Felis catus Tubulin beta chain (TUBB2B)

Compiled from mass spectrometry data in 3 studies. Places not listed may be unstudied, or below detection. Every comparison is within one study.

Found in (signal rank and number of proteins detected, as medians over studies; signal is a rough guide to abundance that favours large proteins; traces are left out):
brain; rank 140 of 1300 (1 study)
blood serum; rank 530 of 1600 (1 study)
renal medulla; rank 1200 of 2400 (1 study)
renal cortex; rank 1800 of 2600 (1 study)